**UBAP2L, Ubiquitin associated protein 2 like, Gallus gallus [H9L3J8]**

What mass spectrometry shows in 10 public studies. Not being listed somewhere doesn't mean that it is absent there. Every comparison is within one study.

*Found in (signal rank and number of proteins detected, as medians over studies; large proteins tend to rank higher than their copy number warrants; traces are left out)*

- bursa of Fabricius (Gallus gallus with Reticuloendotheliosis virus)	rank 360 of 5600 (1 study)
- DT40 cells	rank 500 of 5100 (2 studies, 370 to 630)
- chondrogenic micromass culture	rank 910 of 5900 (1 study)
- embryonic fibroblasts	rank 610 of 2300 (1 study)
- midbrain	rank 1300 of 5800 (1 study)
- brain	rank 1600 of 6300 (1 study)
- liver	rank 2500 of 5300 (1 study)

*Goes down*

- day 15 vs day 1 of chondrogenic culture [chondrogenic micromass cultures from chicken embryonic limb bud chondroprogenitor cells]: 6-fold (n=3)
- day 6 vs day 1 of chondrogenic culture [chondrogenic micromass cultures from chicken embryonic limb bud chondroprogenitor cells]: 7.7-fold (n=3)

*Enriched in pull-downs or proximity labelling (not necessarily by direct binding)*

- anti-GFP pull-down of PCM1-GFP vs IgG control pull-down [pull-downs of centriolar satellites from sucrose gradient fractions of chicken DT40 cells expressing PCM1-GFP]: 6.5-fold (n=5)
- anti-GFP pull-down of PCM1-GFP vs IgG control pull-down, in STIL knockout cells [pull-downs of centriolar satellites from sucrose gradient fractions of chicken STIL knockout DT40 cells expressing PCM1-GFP]: 3.6-fold (n=4)

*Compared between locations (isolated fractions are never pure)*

- migrasomes (collagen) vs cell body [Gallus gallus embryo cells]: 1.7-fold lower (n=3)
- migrasomes (trypsin) vs cell body [Gallus gallus embryo cells]: 2-fold lower (n=2)

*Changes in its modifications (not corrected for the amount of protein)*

- S635 phosphorylation (A0A1D5P8V6): diapause (cold storage at 16 °C for about a week) vs fresh [chicken embryos (blastoderm)]: 1.4-fold lower (n=3)
- S635 phosphorylation (A0A1D5P8V6): 4 h incubation at 37.8 °C vs diapause [chicken embryos (blastoderm)]: 1.5-fold higher (n=3)
- T472 phosphorylation (A0A1D5P8V6): cold storage at 16 °C for 1 day vs fresh [chicken embryos (blastoderm)]: 2-fold lower (n=3)
- T472 phosphorylation (A0A1D5P8V6): diapause (cold storage at 16 °C for about a week) vs fresh [chicken embryos (blastoderm)]: 1.9-fold lower (n=3)
- T472 phosphorylation (A0A1D5P8V6): 4 h incubation at 37.8 °C vs diapause [chicken embryos (blastoderm)]: 1.8-fold higher (n=3)